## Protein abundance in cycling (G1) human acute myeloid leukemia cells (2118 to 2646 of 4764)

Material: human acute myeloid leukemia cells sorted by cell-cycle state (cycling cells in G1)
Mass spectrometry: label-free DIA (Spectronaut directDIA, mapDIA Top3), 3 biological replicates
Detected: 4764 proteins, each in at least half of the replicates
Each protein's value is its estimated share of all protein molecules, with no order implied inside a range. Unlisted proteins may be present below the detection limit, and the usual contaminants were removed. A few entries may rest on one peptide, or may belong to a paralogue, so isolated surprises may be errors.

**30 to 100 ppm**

| Gene name | Accession |
| --- | --- |
| AARS2 | Q5JTZ9 |
| AASDHPPT | Q9NRN7 |
| ABCF3 | Q9NUQ8 |
| ABHD11 | Q8NFV4 |
| ACACA | Q13085 |
| ACAP2 | Q15057 |
| ACBD3 | Q9H3P7 |
| ACSF2 | Q96CM8 |
| ACSF3 | Q4G176 |
| ACSL3 | O95573 |
| ACSL5 | Q9ULC5 |
| ACTR10 | Q9NZ32 |
| ACYP2 | P14621 |
| AGO1 | Q9UL18 |
| AGPAT1 | Q99943 |
| AKAP8L | Q9ULX6 |
| ALG5 | Q9Y673 |
| AMPD2 | Q01433 |
| ANKFY1 | Q9P2R3 |
| ANKRD44 | Q8N8A2 |
| AP1G2 | O75843 |
| APIP | Q96GX9 |
| APOBEC3F | Q8IUX4 |
| APOOL | Q6UXV4 |
| AQR | O60306 |
| ARAP1 | Q96P48 |
| ARFGAP2 | Q8N6H7 |
| ARHGAP30 | Q7Z6I6 |
| ARID1A | O14497 |
| ARMC8 | Q8IUR7 |
| ARPC1A | Q92747 |
| ARRB2 | P32121 |
| ASH2L | Q9UBL3 |
| ASPSCR1 | Q9BZE9 |
| ATAD1 | Q8NBU5 |
| ATL3 | Q6DD88 |
| ATOX1 | O00244 |
| ATP13A1 | Q9HD20 |
| ATRX | P46100 |
| BABAM2 | Q9NXR7 |
| BCCIP | Q9P287 |
| BLOC1S3 | Q6QNY0 |
| BMS1 | Q14692 |
| BRD3 | Q15059 |
| C2CD5 | Q86YS7 |
| C9orf78 | Q9NZ63 |
| CAMK2G | Q13555 |
| CARMIL2 | Q6F5E8 |
| CARS2 | Q9HA77 |
| CCDC93 | Q567U6 |
| CD2BP2 | O95400 |
| CD63 | P08962 |
| CEBPZ | Q03701 |
| CENPC | Q03188 |
| CERS2 | Q96G23 |
| CFDP1 | Q9UEE9 |
| CHD1L | Q86WJ1 |
| CHLSN | Q9BRJ6 |
| CHRAC1 | Q9NRG0 |
| CKAP5 | Q14008 |
| CLIC4 | Q9Y696 |
| CLP1 | Q92989 |
| CMTR1 | Q8N1G2 |
| CNOT2 | Q9NZN8 |
| CNOT3 | O75175 |
| COA3 | Q9Y2R0 |
| COMMD1 | Q8N668 |
| COQ5 | Q5HYK3 |
| COTL1 | Q14019 |
| COX17 | Q14061 |
| CPSF2 | Q9P2I0 |
| CRK | P46108 |
| CSNK1A1 | P48729 |
| CTDP1 | Q9Y5B0 |
| CTSA | P10619 |
| CUL1 | Q13616 |
| CUL2 | Q13617 |
| CUL4A | Q13619 |
| CUL4B | Q13620 |
| CWC27 | Q6UX04 |
| CXorf38 | Q8TB03 |
| CYB5A | P00167 |
| CYBC1 | Q9BQA9 |
| DAGLB | Q8NCG7 |
| DARS2 | Q6PI48 |
| DBR1 | Q9UK59 |
| DBT | P11182 |
| DCTN1 | Q14203 |
| DCUN1D1 | Q96GG9 |
| DDRGK1 | Q96HY6 |
| DDX24 | Q9GZR7 |
| DDX41 | Q9UJV9 |
| DENND10P1/DENND10 | Q6NSW5 |
| DERA | Q9Y315 |
| DERL1 | Q9BUN8 |
| DERPC | P0CG12 |
| DGLUCY | Q7Z3D6 |
| DGUOK | Q16854 |
| DHODH | Q02127 |
| DHX30 | Q7L2E3 |
| DHX36 | Q9H2U1 |
| DHX38 | Q92620 |
| DIMT1 | Q9UNQ2 |
| DNAAF5 | Q86Y56 |
| DNAJB6 | O75190 |
| DNAJC10 | Q8IXB1 |
| DNMT3A | Q9Y6K1 |
| DNTTIP2 | Q5QJE6 |
| DOCK11 | Q5JSL3 |
| DPM1 | O60762 |
| DPY30 | Q9C005 |
| DRG2 | P55039 |
| DYNC1I2 | Q13409 |
| DYNLRB1 | Q9NP97 |
| ECI2 | O75521 |
| ECPAS | Q5VYK3 |
| EDC3 | Q96F86 |
| EHMT1 | Q9H9B1 |
| EIF1 | P41567 |
| EIF2B3 | Q9NR50 |
| EIF2B5 | Q13144 |
| EIPR1 | Q53HC9 |
| ELMO2 | Q96JJ3 |
| ELMOD2 | Q8IZ81 |
| ELP1 | O95163 |
| EMC2 | Q15006 |
| EMC3 | Q9P0I2 |
| EMC7 | Q9NPA0 |
| EPDR1 | Q9UM22 |
| EPN1 | Q9Y6I3 |
| ERG | P11308 |
| ERH | P84090 |
| EXOC1 | Q9NV70 |
| EXOC7 | Q9UPT5 |
| EXOSC2 | Q13868 |
| EXOSC3 | Q9NQT5 |
| EXOSC7 | Q15024 |
| EXOSC9 | Q06265 |
| FES | P07332 |
| FKBP11 | Q9NYL4 |
| FLI1 | Q01543 |
| FLOT1 | O75955 |
| FLOT2 | Q14254 |
| FNDC3A | Q9Y2H6 |
| FOXK1 | P85037 |
| FOXP1 | Q9H334 |
| FXN | Q16595 |
| GABARAPL2 | P60520 |
| GADD45GIP1 | Q8TAE8 |
| GAK | O14976 |
| GALNT7 | Q86SF2 |
| GALT | P07902 |
| GAMT | Q14353 |
| GAPVD1 | Q14C86 |
| GATD1 | Q8NB37 |
| GBP2 | P32456 |
| GIT1 | Q9Y2X7 |
| GIT2 | Q14161 |
| GK | P32189 |
| GMIP | Q9P107 |
| GNA15 | P30679 |
| GNAQ | P50148 |
| GNB4 | Q9HAV0 |
| GPA33 | Q99795 |
| GPD1L | Q8N335 |
| GPKOW | Q92917 |
| GRIPAP1 | Q4V328 |
| GRPEL1 | Q9HAV7 |
| GSDMD | P57764 |
| GTF2B | Q00403 |
| GTF2F1 | P35269 |
| GTF2F2 | P13984 |
| GTF3C2 | Q8WUA4 |
| GTF3C4 | Q9UKN8 |
| GTF3C5 | Q9Y5Q8 |
| GTPBP1 | O00178 |
| GYS1 | P13807 |
| HBS1L | Q9Y450 |
| HDHD3 | Q9BSH5 |
| HEATR1 | Q9H583 |
| HGS | O14964 |
| HIRIP3 | Q9BW71 |
| HLA-C | P10321 |
| HMOX2 | P30519 |
| HSPA2 | P54652 |
| HTRA2 | O43464 |
| HTT | P42858 |
| IDH3B | O43837 |
| IGBP1 | P78318 |
| IGLL1 | P15814 |
| IKBKB | O14920 |
| IKZF1 | Q13422 |
| ILVBL | A1L0T0 |
| IMP4 | Q96G21 |
| INTS11 | Q5TA45 |
| INTS13 | Q9NVM9 |
| INTS3 | Q68E01 |
| INTS9 | Q9NV88 |
| IRF2BP1 | Q8IU81 |
| IRF3 | Q14653 |
| ISCA2 | Q86U28 |
| ITGA4 | P13612 |
| ITGAL | P20701 |
| ITGB1 | P05556 |
| ITPA | Q9BY32 |
| ITPR2 | Q14571 |
| IWS1 | Q96ST2 |
| KDM3B | Q7LBC6 |
| KDSR | Q06136 |
| KPNA1 | P52294 |
| LARS2 | Q15031 |
| LAT2 | Q9GZY6 |
| LDAH | Q9H6V9 |
| LEMD2 | Q8NC56 |
| LHPP | Q9H008 |
| LONP1 | P36776 |
| LPP | Q93052 |
| LRCH4 | O75427 |
| LY75 | O60449 |
| LYAR | Q9NX58 |
| LZIC | Q8WZA0 |
| MACF1 | Q9UPN3 |
| MAD1L1 | Q9Y6D9 |
| MAN2C1 | Q9NTJ4 |
| MAP2K2 | P36507 |
| MBD2 | Q9UBB5 |
| MDC1 | Q14676 |
| MEF2D | Q14814 |
| MEPCE | Q7L2J0 |
| METAP2 | P50579 |
| METTL1 | Q9UBP6 |
| METTL14 | Q9HCE5 |
| MFN2 | O95140 |
| MGMT | P16455 |
| MIX23 | Q4VC31 |
| MKKS | Q9HB66 |
| MMS19 | Q96T76 |
| MOB4 | Q9Y3A3 |
| MORC3 | Q14149 |
| MOV10 | Q9HCE1 |
| MRI1 | Q9BV20 |
| MRM3 | Q9HC36 |
| MRPL1 | Q9BYD6 |
| MRPL13 | Q9BYD1 |
| MRPL16 | Q9NX20 |
| MRPL24 | Q96A35 |
| MRPL4 | Q9BYD3 |
| MRPL41 | Q8IXM3 |
| MRPL44 | Q9H9J2 |
| MRPL47 | Q9HD33 |
| MRPL49 | Q13405 |
| MRPL50 | Q8N5N7 |
| MRPS17 | Q9Y2R5 |
| MRPS2 | Q9Y399 |
| MRPS31 | Q92665 |
| MRPS35 | P82673 |
| MRPS9 | P82933 |
| MT-CO1 | P00395 |
| MTCH1 | Q9NZJ7 |
| MTOR | P42345 |
| MTX2 | O75431 |
| MVD | P53602 |
| MYCBP2 | O75592 |
| NAA10 | P41227 |
| NARS2 | Q96I59 |
| NCAPD2 | Q15021 |
| NCBP2 | P52298 |
| NCOR1 | O75376 |
| NDUFB6 | O95139 |
| NDUFB8 | O95169 |
| NDUFS6 | O75380 |
| NDUFS8 | O00217 |
| NENF | Q9UMX5 |
| NFATC2 | Q13469 |
| NFE2 | Q16621 |
| NGLY1 | Q96IV0 |
| NIF3L1 | Q9GZT8 |
| NIPBL | Q6KC79 |
| NME3 | Q13232 |
| NMI | Q13287 |
| NMNAT1 | Q9HAN9 |
| NMT1 | P30419 |
| NOB1 | Q9ULX3 |
| NOL6 | Q9H6R4 |
| NOL9 | Q5SY16 |
| NPLOC4 | Q8TAT6 |
| NSDHL | Q15738 |
| NT5DC1 | Q5TFE4 |
| NUBP1 | P53384 |
| NUP153 | P49790 |
| NUP35 | Q8NFH5 |
| NUP37 | Q8NFH4 |
| NUP85 | Q9BW27 |
| OAT | P04181 |
| OGFR | Q9NZT2 |
| OGT | O15294 |
| OPA1 | O60313 |
| OTUD4 | Q01804 |
| P3H1 | Q32P28 |
| PAAF1 | Q9BRP4 |
| PAF1 | Q8N7H5 |
| PAIP1 | Q9H074 |
| PARN | O95453 |
| PBDC1 | Q9BVG4 |
| PBRM1 | Q86U86 |
| PCBD1 | P61457 |
| PCIF1 | Q9H4Z3 |
| PDCL3 | Q9H2J4 |
| PDP1 | Q9P0J1 |
| PDXDC1 | Q6P996 |
| PEA15 | Q15121 |
| PEPD | P12955 |
| PEX14 | O75381 |
| PFDN5 | Q99471 |
| PGP | A6NDG6 |
| PHF6 | Q8IWS0 |
| PHPT1 | Q9NRX4 |
| PICALM | Q13492 |
| PIGK | Q92643 |
| PIGS | Q96S52 |
| PIGT | Q969N2 |
| PIGU | Q9H490 |
| PIH1D1 | Q9NWS0 |
| PIK3AP1 | Q6ZUJ8 |
| PIN4 | Q9Y237 |
| PITRM1 | Q5JRX3 |
| PLD4 | Q96BZ4 |
| PLEC | Q15149 |
| PLEKHA2 | Q9HB19 |
| PNKP | Q96T60 |
| PNPO | Q9NVS9 |
| POGLUT3 | Q7Z4H8 |
| POGZ | Q7Z3K3 |
| POLB | P06746 |
| POLE3 | Q9NRF9 |
| POLR1B | Q9H9Y6 |
| POLR1G | O15446 |
| POLR2A | P24928 |
| POLR2B | P30876 |
| POP1 | Q99575 |
| PPIE | Q9UNP9 |
| PPIG | Q13427 |
| PPP1R10 | Q96QC0 |
| PPP1R12A | O14974 |
| PPP1R14B | Q96C90 |
| PPP1R18 | Q6NYC8 |
| PPP1R2 | P41236 |
| PPP1R9B | Q96SB3 |
| PPP4R1 | Q8TF05 |
| PPP4R3A | Q6IN85 |
| PPWD1 | Q96BP3 |
| PRCC | Q92733 |
| PRIM2 | P49643 |
| PRRC2C | Q9Y520 |
| PSMD1 | Q99460 |
| PSMD10 | O75832 |
| PSMG1 | O95456 |
| PSTPIP2 | Q9H939 |
| PTGES2 | Q9H7Z7 |
| PTPRE | P23469 |
| PTRH2 | Q9Y3E5 |
| PUM1 | Q14671 |
| PURA | Q00577 |
| PUS7 | Q96PZ0 |
| PWP1 | Q13610 |
| PYCR2 | Q96C36 |
| QTRT2 | Q9H974 |
| RAB35 | Q15286 |
| RAB3GAP2 | Q9H2M9 |
| RAB44 | Q7Z6P3 |
| RABGGTA | Q92696 |
| RANBP2 | P49792 |
| RAPGEF2 | Q9Y4G8 |
| RASGRP2 | Q7LDG7 |
| RBBP5 | Q15291 |
| RBM5 | P52756 |
| RCL1 | Q9Y2P8 |
| RCN2 | Q14257 |
| RFT1 | Q96AA3 |
| RFTN1 | Q14699 |
| RHOT1 | Q8IXI2 |
| RIC8A | Q9NPQ8 |
| RIN3 | Q8TB24 |
| RIOX2 | Q8IUF8 |
| RMDN3 | Q96TC7 |
| RNF2 | Q99496 |
| RNF20 | Q5VTR2 |
| ROCK2 | O75116 |
| RP2 | O75695 |
| RPRD2 | Q5VT52 |
| RPTOR | Q8N122 |
| RRAGA | Q7L523 |
| RRM1 | P23921 |
| RRP8 | O43159 |
| RSRC2 | Q7L4I2 |
| SAMSN1 | Q9NSI8 |
| SAP30BP | Q9UHR5 |
| SCAF4 | O95104 |
| SCLY | Q96I15 |
| SCRN2 | Q96FV2 |
| SCYL1 | Q96KG9 |
| SDR39U1 | Q9NRG7 |
| SEC16A | O15027 |
| SEC62 | Q99442 |
| SEH1L | Q96EE3 |
| SGPL1 | O95470 |
| SH3BGRL2 | Q9UJC5 |
| SH3GL1 | Q99961 |
| SKAP2 | O75563 |
| SLC1A5 | Q15758 |
| SLC25A10 | Q9UBX3 |
| SLC25A12 | O75746 |
| SLC29A1 | Q99808 |
| SLC4A2 | P04920 |
| SLK | Q9H2G2 |
| SLTM | Q9NWH9 |
| SMARCD1 | Q96GM5 |
| SMCHD1 | A6NHR9 |
| SMN1 | Q16637 |
| SMPD4 | Q9NXE4 |
| SNX17 | Q15036 |
| SORL1 | Q92673 |
| SP100 | P23497 |
| SPAG9 | O60271 |
| SPCS3 | P61009 |
| SPRYD4 | Q8WW59 |
| SPTLC2 | O15270 |
| SREK1 | Q8WXA9 |
| SSU72 | Q9NP77 |
| STAT3 | P40763 |
| STAT6 | P42226 |
| STIM1 | Q13586 |
| STOM | P27105 |
| STRN4 | Q9NRL3 |
| STXBP2 | Q15833 |
| SUGP2 | Q8IX01 |
| SUPT5H | O00267 |
| SUPV3L1 | Q8IYB8 |
| TACC3 | Q9Y6A5 |
| TAF15 | Q92804 |
| TAOK1 | Q7L7X3 |
| TAP1 | Q03518 |
| TAPT1 | Q6NXT6 |
| TBC1D9B | Q66K14 |
| TBL2 | Q9Y4P3 |
| TBL3 | Q12788 |
| TERF2IP | Q9NYB0 |
| TEX10 | Q9NXF1 |
| TEX264 | Q9Y6I9 |
| TFCP2 | Q12800 |
| THEM6 | Q8WUY1 |
| THOC2 | Q8NI27 |
| THOC5 | Q13769 |
| THOP1 | P52888 |
| TIMM9 | Q9Y5J7 |
| TLE3 | Q04726 |
| TM9SF2 | Q99805 |
| TMED1 | Q13445 |
| TMED7 | Q9Y3B3 |
| TMEM30A | Q9NV96 |
| TMEM65 | Q6PI78 |
| TMEM70 | Q9BUB7 |
| TNFAIP8L2 | Q6P589 |
| TNPO1 | Q92973 |
| TOP2A | P11388 |
| TP53I3 | Q53FA7 |
| TPRKB | Q9Y3C4 |
| TRIM21 | P19474 |
| TRIM33 | Q9UPN9 |
| TRMT1L | Q7Z2T5 |
| TRMT6 | Q9UJA5 |
| TSFM | P43897 |
| TSTD1 | Q8NFU3 |
| TUBGCP2 | Q9BSJ2 |
| TUBGCP3 | Q96CW5 |
| TXNRD2 | Q9NNW7 |
| UAP1L1 | Q3KQV9 |
| UBE2E1 | P51965 |
| UBE2O | Q9C0C9 |
| UBE2R2 | Q712K3 |
| UBE2Z | Q9H832 |
| UBE3A | Q05086 |
| UBR7 | Q8N806 |
| UBXN4 | Q92575 |
| UPF2 | Q9HAU5 |
| UQCR10 | Q9UDW1 |
| USP11 | P51784 |
| USP15 | Q9Y4E8 |
| USP24 | Q9UPU5 |
| USP4 | Q13107 |
| USP47 | Q96K76 |
| USP8 | P40818 |
| USP9X | Q93008 |
| UTP14A | Q9BVJ6 |
| UTP15 | Q8TED0 |
| UTP18 | Q9Y5J1 |
| UTP20 | O75691 |
| VAC14 | Q08AM6 |
| VAMP2 | P63027 |
| VAMP7 | P51809 |
| VAV3 | Q9UKW4 |
| VMA21 | Q3ZAQ7 |
| VPS11 | Q9H270 |
| VPS16 | Q9H269 |
| VPS18 | Q9P253 |
| VPS26B | Q4G0F5 |
| VPS26C | O14972 |
| VPS4A | Q9UN37 |
| VWA5A | O00534 |
| VWA8 | A3KMH1 |
| WASH3P/WASH2P | C4AMC7 |
| WASHC4 | Q2M389 |
| WDFY1 | Q8IWB7 |
| WDR43 | Q15061 |
| WDR44 | Q5JSH3 |
| WDR48 | Q8TAF3 |
| WDR75 | Q8IWA0 |
| WDR91 | A4D1P6 |
| WNK1 | Q9H4A3 |
| WTAP | Q15007 |
| XAB2 | Q9HCS7 |
| XPC | Q01831 |
| XPO5 | Q9HAV4 |
| YTHDC1 | Q96MU7 |
| ZC3H14 | Q6PJT7 |
| ZC3H4 | Q9UPT8 |
| ZC3HAV1L | Q96H79 |
| ZMYM3 | Q14202 |
| ZNF22 | P17026 |